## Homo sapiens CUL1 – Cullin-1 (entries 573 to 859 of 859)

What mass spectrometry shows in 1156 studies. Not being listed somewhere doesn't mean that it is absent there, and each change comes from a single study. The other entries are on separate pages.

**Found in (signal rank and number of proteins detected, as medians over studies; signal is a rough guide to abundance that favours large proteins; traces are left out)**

- MKL-1 cells (Homo sapiens with Merkel cell polyomavirus) | no. 2000 of 3900 (1 study)
- thoracic aorta | no. 2700 of 6800 (1 study)
- OE19 cells | no. 1800 of 3200 (1 study)
- temporal lobe | no. 2000 of 3800 (1 study)
- differentiated neurons | no. 1800 of 3200 (1 study)
- OV231 cells | no. 2700 of 7200 (1 study)
- AC16 cells | no. 2600 of 6500 (2 studies, 2400 to 2800)
- macrophages | no. 2000 of 3900 (1 study)
- prostate cancer cells | no. 3000 of 8400 (2 studies, 2700 to 3300)
- astrocytes (Homo sapiens with Severe acute respiratory syndrome coronavirus 2) | no. 2400 of 5600 (1 study)
- LOUCY cells | no. 2000 of 3600 (1 study)
- mature monocyte-derived dendritic cells (Homo sapiens with human herpesvirus 1) | no. 2000 of 3800 (1 study)
- iPSC-derived astrocytes | no. 2700 of 6900 (3 studies, 1900 to 3500)
- HCT-15 cells | no. 2400 of 5400 (1 study)
- bronchial epithelial cells | no. 2200 of 4600 (2 studies, 1900 to 2500)
- H226 cells | no. 1800 of 3100 (1 study)
- MO3.13 cells | no. 1800 of 3200 (1 study)
- blood neutrophils | no. 2100 of 4000 (5 studies, 890 to 2900)
- podocytes | no. 1800 of 2900 (1 study)
- thymus | no. 1800 of 3100 (1 study)
- liver spheroids | no. 2600 of 5900 (1 study)
- LX-2 cells | no. 2800 of 7300 (2 studies, 2200 to 3400)
- olfactory bulb | no. 1900 of 3300 (1 study)
- monocyte-derived macrophages | no. 2500 of 5700 (6 studies, 1000 to 3900)
- astrocytes (Homo sapiens with Human immunodeficiency virus 1 with Severe acute respiratory syndrome coronavirus 2) | no. 2500 of 5600 (1 study)
- exocrine pancreas | no. 2500 of 5800 (2 studies, 2500 to 2600)
- neural stem cell spheroids | no. 1700 of 2600 (1 study)
- IMR-32 cells | no. 1900 of 3200 (1 study)
- PEER cells | no. 1900 of 3400 (1 study)
- HPB-ALL cells | no. 1900 of 3200 (1 study)
- subcutaneous adipose tissue | no. 2300 of 4800 (2 studies, 1900 to 2800)
- pelvis | no. 2500 of 5400 (1 study)
- sensorimotor cortex | no. 1900 of 3200 (1 study)
- substantia nigra | no. 2400 of 5000 (2 studies, 2100 to 2700)
- leukemic stem/progenitor cells | no. 3000 of 7800 (1 study)
- N/TERT-1 keratinocytes | no. 2800 of 6900 (1 study)
- LS174T cells | no. 2300 of 4700 (2 studies, 2300 to 2400)
- DU145 cells | no. 2700 of 6200 (2 studies, 1400 to 3900)
- myotubes | no. 2000 of 3500 (2 studies, 1200 to 2800)
- kidney organoids | no. 2200 of 4200 (1 study)
- hepatocyte-like cells | no. 2000 of 3300 (1 study)
- exocrine pancreas parenchyma | no. 2600 of 5900 (1 study)
- cardiac organoids | no. 2500 of 5200 (2 studies, 2400 to 2500)
- 2102Ep cells | no. 1900 of 3200 (1 study)
- pericytes (Homo sapiens with Human immunodeficiency virus 1 with Severe acute respiratory syndrome coronavirus 2) | no. 2800 of 6500 (1 study)
- myocardium | no. 2700 of 6000 (1 study)
- adipocytes | no. 2100 of 3700 (2 studies, 1800 to 2400)
- glioblastoma stem cells | no. 2000 of 3400 (1 study)
- PeTa cells | no. 2100 of 3700 (1 study)
- ABC-1 cells | no. 2000 of 3300 (1 study)
- induced hepatocytes | no. 2700 of 5900 (1 study)
- EBC-1 cells | no. 2900 of 7100 (1 study)
- iPSC-derived podocytes | no. 2000 of 3400 (1 study)
- peripheral blood AML blasts | no. 2600 of 5500 (1 study)
- muscle-tendon tissue | no. 1900 of 3000 (1 study)
- colorectal adenoma | no. 2500 of 5200 (2 studies, 2500 to 2600)
- skull bone marrow | no. 2300 of 4300 (1 study)
- heart | no. 2300 of 4300 (2 studies, 1700 to 3000)
- temporal artery | no. 2300 of 4200 (1 study)
- stem cell-derived islets | no. 2400 of 4700 (1 study)
- pancreatic islets | no. 2400 of 4700 (3 studies, 2300 to 2500)
- middle temporal gyrus | no. 2000 of 3200 (1 study)
- pericytes (Homo sapiens with Severe acute respiratory syndrome coronavirus 2) | no. 2900 of 6500 (1 study)
- kidney tubules | no. 2500 of 5000 (1 study)
- placental villi (Homo sapiens with Zika virus) | no. 2000 of 3200 (1 study)
- liver metastasis | no. 3000 of 7000 (1 study)
- DKFZ-BT40 cells | no. 2700 of 5600 (1 study)
- honeycomb cyst airway | no. 2100 of 3500 (1 study)
- LPS141 cells | no. 2900 of 6600 (1 study)
- astrocytes | no. 2500 of 4800 (2 studies, 2400 to 2600)
- left ventricle myocardium | no. 1900 of 2700 (1 study)
- SQ20B cells | no. 2100 of 3200 (1 study)
- monocytes | no. 1900 of 2800 (1 study)
- intestinal organoid monolayers (Homo sapiens with microbial community) | no. 2900 of 6300 (1 study)
- CD8+ T cell clones | no. 1900 of 2800 (1 study)
- craniopharyngioma | no. 2600 of 5300 (1 study)
- hepatocyte spheroids | no. 2100 of 3400 (2 studies, 2000 to 2300)
- pancreatic stroma | no. 2700 of 5300 (1 study)
- carotid atherosclerotic plaque | no. 2400 of 4400 (1 study)
- frontal lobe | no. 2000 of 3000 (1 study)
- MDA-MB-415 cells | no. 2300 of 4000 (1 study)
- monocytes (Homo sapiens with Zika virus) | no. 2000 of 2800 (1 study)
- skin organoid epidermis | no. 3100 of 7100 (1 study)
- chronic lymphocytic leukemia cells | no. 2000 of 3000 (1 study)
- placental villi | no. 2100 of 3200 (1 study)
- iPSC-derived macrophages | no. 2700 of 5300 (3 studies, 1800 to 3700)
- C3A cells | no. 2200 of 3400 (1 study)
- cardiac microtissue | no. 2100 of 3300 (1 study)
- RH36 cells | no. 2400 of 4300 (1 study)
- hepatocytes | no. 2500 of 4300 (6 studies, 1900 to 3100)
- thyroid gland | no. 2400 of 4100 (2 studies, 2300 to 2500)
- intermediate monocytes | no. 2400 of 4100 (1 study)
- HMC3 cells | no. 3400 of 8100 (2 studies, 2500 to 4300)
- transplanted colon organoids | no. 2600 of 4700 (1 study)
- iPSC-derived midbrain dopaminergic neurons | no. 3100 of 6800 (2 studies, 2800 to 3400)
- MFM223 and MDA-MB-231 cells | no. 3200 of 6900 (1 study)
- AGS cells | no. 2800 of 5300 (3 studies, 2300 to 3300)
- coronary artery smooth muscle cells | no. 2300 of 3600 (2 studies, 2200 to 2400)
- adrenal gland | no. 3100 of 6300 (3 studies, 2400 to 3900)
- ECRF24 cells | no. 2200 of 3300 (1 study)
- HSB-2 cells | no. 2200 of 3300 (1 study)
- pelvis bone marrow | no. 2900 of 5500 (1 study)
- high-grade glioma | no. 2300 of 3500 (2 studies, 1600 to 3000)
- vertebra bone marrow | no. 2900 of 5400 (1 study)
- kidney | no. 2900 of 5400 (2 studies, 2500 to 3200)
- ileum | no. 2300 of 3500 (1 study)
- olfactory mucosa | no. 2300 of 3300 (1 study)
- PEO1 cells | no. 3100 of 6300 (1 study)
- epidermis of skin equivalent | no. 2400 of 3700 (1 study)
- occipital artery | no. 2500 of 4200 (1 study)
- teratoma | no. 2300 of 3400 (1 study)
- articular chondrocytes | no. 3400 of 7200 (1 study)
- VL-17A cells | no. 3100 of 6100 (1 study)
- bronchoalveolar lavage fluid | no. 2700 of 4600 (1 study)
- coronary artery endothelial cells | no. 2500 of 3900 (2 studies, 2000 to 3100)
- vertebra | no. 3100 of 5700 (1 study)
- EGI-1 cells | no. 3200 of 5800 (1 study)
- gingival fibroblasts (Homo sapiens with Human alphaherpesvirus 1) | no. 3000 of 5200 (1 study)
- LGG275 astrocytoma cells | no. 3100 of 5300 (1 study)
- cardiac fibroblasts | no. 2600 of 3900 (1 study)
- jejunal enteroids | no. 3500 of 6700 (1 study)
- sperm | no. 3100 of 5000 (3 studies, 1900 to 3800)
- HEK293A cells | no. 3000 of 4400 (1 study)
- lung microvascular endothelial cells | no. 3200 of 4600 (1 study)
- jejunal mucosa | no. 4300 of 6400 (1 study)

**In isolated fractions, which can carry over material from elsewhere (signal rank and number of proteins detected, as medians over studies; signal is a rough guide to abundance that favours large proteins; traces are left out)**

- DiFi cells, extracellular nanoparticles | no. 170 of 1300 (1 study)
- K562 cells, NP-40-soluble fraction | no. 410 of 5400 (1 study)
- red blood cells, membranes | no. 230 of 1100 (1 study)
- HBEC34-KT cells, culture medium | no. 520 of 5000 (1 study)
- HEK293T cells, gel filtration complex fractions | no. 300 of 1500 (1 study)
- MT-2 cells, culture medium (Homo sapiens with human T-lymphotropic virus 1) | no. 230 of 830 (1 study)
- frontal cortex, extracellular matrix | no. 240 of 900 (1 study)
- RKO cells, culture medium | no. 370 of 2200 (1 study)
- Huh7 cells, nucleus | no. 540 of 4200 (1 study)
- Huh7 cells, cytoplasm | no. 660 of 5700 (1 study)
- MDA-MB-231 cells, culture medium | no. 480 of 2700 (1 study)
- PC-3 cells, membranes | no. 630 of 4600 (1 study)
- SW480 cells, extracellular vesicles | no. 420 of 2000 (1 study)
- lung cancer cell lines, culture medium | no. 670 of 4100 (1 study)
- glioblastoma cells, culture medium | no. 520 of 2300 (1 study)
- HEK293T cells, REEP5-positive ER membrane vesicles | no. 700 of 3700 (1 study)
- MDA-MB-468 cells, culture medium | no. 570 of 2400 (1 study)
- pancreatic cancer cell lines, culture medium | no. 770 of 4100 (1 study)
- fibroblasts, nucleus | no. 980 of 6600 (1 study)
- colorectal cancer cell lines, culture medium | no. 780 of 4100 (1 study)
- fibroblasts, nucleus (Homo sapiens with Murine respirovirus) | no. 1000 of 6600 (1 study)
- KBM-7 cells, chromatin | no. 700 of 3200 (1 study)
- PANC-1 cells, extracellular vesicles | no. 620 of 2500 (1 study)
- Expi293F cells, extracellular vesicles | no. 670 of 2900 (1 study)
- HEK293 cells, cytosol | no. 740 of 3500 (1 study)
- angular gyrus, sarkosyl-insoluble fraction | no. 810 of 4000 (1 study)
- RPE1 cells, chromatin | no. 880 of 4600 (1 study)
- fibroblasts, cytosol (Homo sapiens with Murine respirovirus) | no. 1100 of 5900 (1 study)
- cancer-associated fibroblasts, culture medium | no. 890 of 4100 (1 study)
- BEAS-2B cells, nucleus | no. 840 of 3600 (1 study)
- BLaER1 cells, chromatin | no. 980 of 4800 (1 study)
- fibroblasts, cytosol | no. 1100 of 6100 (1 study)
- HEK293 cells, culture medium | no. 740 of 2500 (1 study)
- SW480 cells, culture medium | no. 1100 of 5100 (1 study)
- LS1034 cells, culture medium | no. 1200 of 5700 (1 study)
- HCT116 cells, nucleus | no. 1000 of 4700 (1 study)
- PNT2 cells, membranes | no. 840 of 3000 (1 study)
- cerebral cortex, synaptoneurosomes | no. 1100 of 5400 (1 study)
- metastatic melanoma tissue, extracellular vesicles | no. 1200 of 6000 (1 study)
- HEK293T cells, microsomes | no. 1300 of 6400 (1 study)
- fibroblasts, organelles | no. 1300 of 6700 (1 study)
- iPSC-derived motor neurons, synaptosomes | no. 970 of 3300 (1 study)
- HEK293F cells, nucleus | no. 1200 of 5100 (1 study)
- fibroblasts, organelles (Homo sapiens with Murine respirovirus) | no. 1400 of 6700 (1 study)
- HEK293F cells, cytoplasm | no. 1300 of 5700 (1 study)
- HEK293 cells, soluble fraction | no. 1200 of 4300 (1 study)
- naive pluripotent stem cells, chromatin | no. 1400 of 5600 (1 study)
- spinal cord, synaptoneurosomes | no. 1600 of 5500 (1 study)
- LAPC-4 cells, extracellular vesicles | no. 1600 of 5600 (1 study)
- IMR-90 cells, insoluble fraction | no. 1900 of 7300 (1 study)

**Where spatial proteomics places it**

- nucleus | U2OS cells, CFBE41o- cells
- cytosol | iNeurons, iPSC-CMs

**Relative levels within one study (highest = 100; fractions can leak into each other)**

- autonomic ganglia cancer cell lines 100, kidney cancer cell lines 73, stomach cancer cell lines 72, central nervous system cancer cell lines 70, down to bone cancer cell lines 45
- ACHN cells 100, Caki-2 cells 91, A-498 cells 88, Caki-1 cells 79, down to ECRF24 cells 15
- UT-7 cells 100, RS4;11 cells 98, NB4 cells 98, OCI-AML5 cells 98, down to MV4-11 cells 48
- embryonic stem cells 100, 2102Ep cells 75, foreskin fibroblasts 32
- PNT2 cells membranes 100, SK-BR-3 cells membranes 90, Caco-2 cells membranes 9
- fractions of trophectoderm stem cells: nanovesicles 100, extracellular vesicles 81, whole 42
- SK-N-AS cells 100, HEK293T cells 100, CAL-33 cells 88, Jurkat cells 48
- HEK293T cells 100, HCT116 cells 87, RPE1 cells 68, U2OS cells 30
- PLC/PRF/5 cells 100, HuH-1 cells 91, HuH-6 cells 77, SNU-182 cells 76, down to HLE cells 45
- SK-MEL-2 cells 100, K562 cells 100, NCI-H2030 cells 97, BLM cells 79, down to Jurkat cells 43
- SW1990 cells 100, Panc 10.05 cells 63, MIA PaCa-2 cells 58, AsPC-1 cells 56, down to HPAC cells 46
- PLC/PRF/5 cells 100, HuH-1 cells 92, Huh-6 cells 77, SNU-182 cells 76, down to HLF cells 45
- ES-2 cells 100, A2780 cells 94, KURAMOCHI cells 88, OVSAHO cells 86, down to JHOC-5 cells 47
- MOLM-16 cells 100, K562 cells 76, NOMO-1 cells 27
- fractions of HEK293T cells: REEP5-positive ER membrane vesicles 100, whole 59, microsomes 57

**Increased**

- EBV infection (2 days) vs uninfected [primary B cells isolated from human peripheral blood and cultured]: 1.4-fold (n=3)
- EBV infection (4 days) vs uninfected [primary B cells isolated from human peripheral blood and cultured]: 1.4-fold (n=3)
- EBV infection (7 days) vs uninfected [primary B cells isolated from human peripheral blood and cultured]: 1.3-fold (n=3)
- chronic granulomatous disease vs healthy [purified blood neutrophil granulocytes from humans]: 1.8-fold (n=5)
- SARS-CoV-2 infection (24 h) vs mock [human Calu-3 cells]: 1.4-fold (n=3)
- 48 h after BCR stimulation vs before stimulation [primary chronic lymphocytic leukemia B cells from peripheral blood of patients, cultured ex vivo]: 1.8-fold (n=6)
- 96 h after BCR stimulation vs before stimulation [primary chronic lymphocytic leukemia B cells from peripheral blood of patients, cultured ex vivo]: 1.7-fold (n=6)
- MG132 vs DMSO in cysteine-free medium [human HEK293T cells]: 2.2-fold (n=4)
- MLN4924 vs DMSO in cysteine-free medium [human HEK293T cells]: 1.8-fold (n=4)
- iPSC 201B7 vs parental dermal fibroblasts [human induced pluripotent stem cells 201B7 vs human dermal fibroblasts HDF1388 in culture]: 1.9-fold (n=3)
- IFNγ plus LPS (48 h) vs untreated [macrophages differentiated from human induced pluripotent stem cells]: 2.1-fold (n=3)
- IFNγ plus LPS vs IL-4 (48 h) [macrophages differentiated from human induced pluripotent stem cells]: 1.8-fold (n=3)
- M1 polarization (LPS + IFN-gamma) vs M2 polarization (IL-4 + IL-13) [in vitro polarized macrophages derived from blood monocytes of healthy donors]: 1.9-fold (n=3)
- pancreatoblastoma vs acinar cell carcinoma [formalin-fixed paraffin-embedded pancreas tissue from people]: 1.7-fold (n=10)
- 5 uM brequinar (7 days) vs DMSO [human PaTu-8902 pancreatic cancer cells]: 1.3-fold (n=3)
- STAU1 knockdown vs control [human RD embryonal rhabdomyosarcoma cells]: 1.7-fold (n=3)
- 2 days after wounding vs 1 day after wounding [full-thickness skin biopsies from leg wounds of healthy older adults]: 1.5-fold (n=14)
- 7 days after wounding vs 1 day after wounding [full-thickness skin biopsies from leg wounds of healthy older adults]: 1.4-fold (n=14)
- TNF plus cycloheximide (24 h) vs before treatment [culture supernatant of human THP-1 cells]: 2.8-fold (n=4)
- LPS + IFNγ (48 h) vs PBS control [PMA-differentiated human THP-1 macrophages]: 3.5-fold (n=4)

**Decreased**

- 60 days of differentiation vs undifferentiated stem cells [human neocortex-derived neuroepithelial stem cell cultures]: 2.2-fold (n=3)
- 120 days of differentiation vs undifferentiated stem cells [human neocortex-derived neuroepithelial stem cell cultures]: 1.9-fold (n=2)
- 3D bioreactor vs 2D plate culture, exomeres [conditioned medium of human DiFi colorectal cancer cells]: 3.1-fold (n=3)
- 3D bioreactor vs 2D plate culture, supermeres [conditioned medium of human DiFi colorectal cancer cells]: quantified only in Supermere 2D (n=3)
- Barrett's esophagus vs normal esophagus [esophageal biopsies from humans]: 4.3-fold (n=5)
- 5 µM FRB56 vs untreated [patient-derived GNS166 glioma stem cells cultured as adherent neural stem cell cultures]: 1.5-fold (n=4)
- CSC-enriched spheroids in serum-free 3D culture vs adherent parental cells in serum-containing medium [human HCT116 colorectal cancer cells]: 1.6-fold (n=3)
- day 12 of HC3X differentiation vs day 0 undifferentiated [human induced pluripotent stem cells undergoing hepatogenic differentiation]: 1.6-fold (n=4)
- day 20 of HC3X differentiation vs day 0 undifferentiated [human induced pluripotent stem cells undergoing hepatogenic differentiation]: 2.2-fold (n=4)
- sodium butyrate plus IL-5 (5 days) vs undifferentiated [human HL-60 clone 15 cells]: 1.6-fold (n=4)
- 50 µM mitragynine (24 h) vs DMSO vehicle [human HT-29 colorectal adenocarcinoma cells]: 1.6-fold (n=5)
- day 7 vs day 0 of differentiation [human imBMEP-A immortalized bone marrow erythroid progenitor cells]: 3.5-fold (n=8)
- induced hepatocytes vs iPSCs, both control [induced hepatocytes differentiated from human iPSCs in culture vs human induced pluripotent stem cells]: 1.9-fold (n=5)
- Ngn2-induced neurons (18 days) vs hiPSCs [human hiPSC-derived Ngn2-induced neurons vs human hiPSCs]: 1.6-fold (n=2)
- day 6 vs day 0 of neuronal differentiation [H9 human embryonic stem cells differentiating into induced neurons by NGN2 induction]: 1.3-fold (n=2)
- day 40 neurons vs undifferentiated iPSCs [human iPSC-derived NGN2-induced glial-free excitatory neurons (igNeurons) differentiated from iPSCs]: 2.1-fold (n=3)
- day 14 of neuronal induction vs undifferentiated iPSCs [human iPSC-derived cells carrying doxycycline-inducible NGN2, cultured feeder-free]: 1.5-fold (n=3)
- day 60 vs day 5 of maturation, wild type [human iPSC-derived cardiomyocytes]: 1.7-fold (n=3)
- day 5 vs day 0 of doxycycline-induced NGN3 differentiation [human NGN3-inducible iPSC-derived neurons (NGN3m line) differentiated in culture]: 1.6-fold (n=3)
- day 5 vs day 3 of doxycycline-induced NGN3 differentiation [human NGN3-inducible iPSC-derived neurons (NGN3m line) differentiated in culture]: 1.7-fold (n=3)
- day 4 of differentiation vs day 0 iPSCs [human Ff-I01 iPSCs differentiated into hepatocyte-like cells in 2D culture]: 1.9-fold (n=2)
- day 7 of differentiation vs day 0 iPSCs [human Ff-I01 iPSCs differentiated into hepatocyte-like cells in 2D culture]: 2.2-fold (n=3)
- day 9 of differentiation vs day 0 iPSCs [human Ff-I01 iPSCs differentiated into hepatocyte-like cells in 2D culture]: 2-fold (n=3)
- day 11 of differentiation vs day 0 iPSCs [human Ff-I01 iPSCs differentiated into hepatocyte-like cells in 2D culture]: 1.9-fold (n=3); this study has 3 more such comparisons
- 10 nM R1881 vs ethanol vehicle [human LNCaP cells grown in charcoal-stripped serum medium]: 1.5-fold (n=3)
- long-term estrogen-deprived (LTED) vs parental, both serum-starved and unstimulated [human MCF7 breast cancer cells]: 1.7-fold (n=3)
- long-term estrogen-deprived (LTED) cells in their own estrogen-free medium vs parental cells in normal medium [human MCF7 breast cancer cells]: 1.8-fold (n=3)
- long-term estrogen deprivation vs parental regular medium [human MCF7 breast cancer cells]: 1.6-fold (n=3)
- M2a (M-CSF, then IL-4 and IL-13) vs M1 (GM-CSF, then LPS and IFN-γ) [primary human monocyte-derived macrophages differentiated in vitro from blood CD14+ monocytes]: 2.8-fold (n=4)
- day 8 vs day 0 of neuronal induction, 2D culture [human ReNcell neural stem cells differentiated into neurons]: 1.5-fold (n=2)
- day 18 vs day 0 of neuronal induction, 2D culture [human ReNcell neural stem cells differentiated into neurons]: 1.4-fold (n=2)
- differentiated vs undifferentiated, wild type [human SH-SY5Y neuroblastoma cells]: 1.6-fold (n=3)
- 20 nm ammonium gold nanoparticles (15 µg/mL, 24 h) vs untreated [undifferentiated human THP-1 monocytic cells]: 2-fold (n=3)
- DON vs untreated [human U937 promonocytic cells]: 1.3-fold (n=3)

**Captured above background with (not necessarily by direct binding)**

- PSMB4-tagged pull-down vs untagged wild-type control, not crosslinked [streptavidin pull-downs from human HCT116 cells]: 17-fold (n=3)
- RPN11-tag pull-down vs untagged wild-type control, both crosslinked [streptavidin pull-downs from human HCT116 cells]: 2.3-fold (n=2)
- RPN11-biotin pull-down vs untagged wild-type control, not crosslinked [streptavidin pull-downs from human HCT116 cells]: 3-fold (n=2)
- RPN1-biotin pull-down vs untagged wild-type control, not cross-linked [streptavidin pull-downs from human HCT116 cells]: 4.5-fold (n=2)
- NEDD8 bait vs empty beads [affinity enrichments from human HEK293 cell extracts]: 7-fold (n=3)
- pS65-NEDD8 bait vs empty beads [affinity enrichments from human HEK293 cell extracts]: 4.9-fold (n=3)
- ubiquitin bait vs empty beads [affinity enrichments from human HEK293 cell extracts]: 28-fold (n=3)
- pS65-ubiquitin bait vs empty beads [affinity enrichments from human HEK293 cell extracts]: 9.7-fold (n=3)
- non-hydrolyzable pS65-ubiquitin bait vs empty beads [affinity enrichments from human HEK293 cell extracts]: 13-fold (n=3)
- 10 µM P4:30 probe vs DMSO without probe [streptavidin pull-downs of probe-labeled proteins from HEK293 cell lysate]: 2.9-fold (n=4, technical repeats)
- HA-CCDC127 pull-down vs mock, both in FAM136A knockout cells [anti-HA immunoprecipitates from human HEK293 Flp-In T-REx FAM136A knockout cells grown on glucose]: quantified only in HA-CCDC127 (n=4)
- Halo-SAP25 1-200 pull-down vs Halo alone [Halo-tag affinity purifications from transiently transfected human 293T cells]: quantified only in SAP25 1-200 (n=2)
- Halo-SAP25 del110-119 pull-down vs Halo alone [Halo-tag affinity purifications from transiently transfected human 293T cells]: quantified only in SAP25 del110-119 (n=3)
- ubiquitin pull-down vs empty beads [Strep-Tactin pull-downs from human HEK293T cell lysate]: 2000-fold (n=3)
- Strep-tagged ubiquitin pull-down vs empty beads [Strep-Tactin pull-downs from human HEK293T whole cell extract]: 33-fold (n=3)
- ZBTB7A-GFP pull-down vs GFP alone [anti-GFP chromatin pull-downs from human HEK293T cells with doxycycline-induced GFP-tagged protein]: quantified only in ZBTB7A-GFP (n=2)
- GFP-TRIB2 pull-down vs GFP alone [anti-GFP pull-downs from human HEK293T cells transiently expressing GFP-fusion proteins]: 2.8-fold (n=3)
- FAM134C homodimer pull-down vs Venus fragments alone [anti-GFP pull-downs from human HEK293T cells transiently expressing split-Venus fragments]: 2.7-fold (n=3)
- HA-FBXO31(ΔF-box, D334N) pull-down vs no-bait control, untreated cells [anti-HA pull-downs from FBXO31-knockout human HEK293T cells expressing HA-FBXO31(ΔF-box, D334N) vs FBXO31-knockout human HEK293T cells without HA-tagged bait, anti-HA pull-downs]: 2.5-fold (n=3)
- FLAG-TAZ S89A pull-down vs GFP control pull-down [anti-FLAG pull-downs from human umbilical vein endothelial cells (HUVECs) transduced with adenovirus]: 7-fold (n=3)
- HSP27 immunoprecipitation vs beads-only control [anti-HSP27 immunoprecipitations from human LNCaP prostate cancer cells]: 3-fold (n=3)
- NEAT1 probe pull-down vs control LINC00698 probe pull-down, Nutlin-3a-treated cells [RNA affinity purifications with NEAT1 5' probes from nuclei of human MCF7 cells vs RNA affinity purifications with control LINC00698 probes from nuclei of human MCF7 cells]: 2.4-fold (n=3)
- DDR1 pY484 phosphopeptide pull-down vs blocked beads [pull-downs from a mixed lysate of human Jurkat, MCF-7, MV4-11 and SK-N-BE2 cells]: 12-fold (n=14, technical repeats)
- HA-FLAG-CCNF pull-down vs HA-FLAG-TBC1D7 pull-down [anti-HA pull-downs from human SH-SY5Y cells stably expressing HA-FLAG-tagged proteins]: 12-fold (n=3)
- probe 2 vs Navtemadlin alone without probe [streptavidin-enriched proteins from human SJSA-1 cells photo-crosslinked with clickable probes]: quantified only in Probe 2 (n=4)
- SUMO2/3 pull-down vs IgG control pull-down, vehicle-treated [RIME chromatin pull-downs from human VCaP cells]: 13-fold (n=3)

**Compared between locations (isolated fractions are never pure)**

- embryonal carcinoma cells vs foreskin fibroblasts [Homo sapiens]: 2.4-fold higher (n=3)
- density fraction 4 (endo-lysosomal-enriched EVs) vs fraction 1 (plasma membrane-enriched EVs) [extracellular vesicles isolated by density gradient from postmortem brain tissue of individuals with Alzheimer's disease]: 1.5-fold lower (n=8)
- nucleus vs cytosol, resting cells [Homo sapiens CD4+ T cells]: 3.1-fold lower (n=3)
- membrane/organelle fraction vs cytosol, resting cells [Homo sapiens CD4+ T cells]: 2-fold lower (n=3)
- nucleus vs cytoplasm in mock-infected cells [Homo sapiens cultured cells]: 4-fold lower (n=4)
- exomeres vs extracellular vesicle pellet, 2D culture [conditioned medium of human DiFi colorectal cancer cells]: 3.5-fold higher (n=3)
- supermeres vs extracellular vesicle pellet, 3D culture [conditioned medium of human DiFi colorectal cancer cells]: quantified only in EV pellet 3D (n=3)
- embryonic stem cells vs foreskin fibroblasts [Homo sapiens]: 3.2-fold higher (n=3)
- foreskin fibroblasts vs H9 embryonic stem cells [Homo sapiens]: 1.3-fold lower (n=3)
- Huh-7 Lunet hepatoma cells vs HEK293 cells [Homo sapiens]: 2.1-fold lower (n=4)
- liver sinusoidal endothelial cells vs hepatocytes [Homo sapiens]: 3.2-fold higher (n=3)
- low-density vs normal-density neutrophils, both from G-CSF-treated donors [Homo sapiens]: 2-fold higher (n=6)
- stroma vs tumor epithelium [Homo sapiens]: 1.7-fold higher (n=15)
- RKO cells vs iPSCs [Homo sapiens]: 1.4-fold higher (n=3)
- extracellular vesicles vs whole cell lysate [Homo sapiens trophectoderm stem cells]: 2-fold higher (n=6)